Title: COPT5, Copper transporter 5, Arabidopsis thaliana [Q93VM8]

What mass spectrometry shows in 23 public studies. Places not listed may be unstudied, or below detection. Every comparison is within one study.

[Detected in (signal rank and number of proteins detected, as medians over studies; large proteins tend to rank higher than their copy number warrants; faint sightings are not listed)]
- leaf trichomes	no. 31 of 940 (1 study)
- cell suspension culture	no. 1200 of 4800 (1 study)
- dry seed	no. 1000 of 2800 (1 study)
- seedling	no. 1400 of 4900 (7 studies, 460 to 4100)
- seed	no. 1800 of 7800 (1 study)
- leaf	no. 1400 of 3200 (3 studies, 1200 to 1900)
- seedling (Arabidopsis thaliana with Actinacidiphila bryophytorum)	no. 1300 of 2400 (1 study)
- seedling (Arabidopsis thaliana with Actinacidiphila cocklensis)	no. 1400 of 2400 (1 study)
- shoot	no. 2700 of 6000 (3 studies, 1600 to 3400)
- root	no. 3700 of 7100 (4 studies, 1100 to 5000)
- whole plant	no. 3800 of 7700 (2 studies, 2700 to 4900)
- rosette	no. 3000 of 4600 (2 studies, 2100 to 3800)

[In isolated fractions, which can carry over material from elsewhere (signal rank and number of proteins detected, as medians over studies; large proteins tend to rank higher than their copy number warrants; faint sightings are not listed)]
- seed, polysomes	no. 400 of 5300 (1 study)
- root, plasma membrane	no. 570 of 4800 (1 study)
- leaf, membranes	no. 470 of 2600 (1 study)

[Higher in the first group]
- nitrogen starvation vs control with nitrogen, in atg8 nine-gene mutant [Arabidopsis thaliana plants]: 1.9× (n=4)

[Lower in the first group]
- carbon starvation vs control with carbon, in atg5 knockout [Arabidopsis thaliana plants]: 1.6× (n=4)
- carbon starvation vs control with carbon, in atg8 nine-gene mutant [Arabidopsis thaliana plants]: 1.9× (n=4)

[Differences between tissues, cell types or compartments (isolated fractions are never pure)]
- purified trichomes vs trichome-depleted leaf [Arabidopsis thaliana]: quantified only in Purified trichomes (n=4)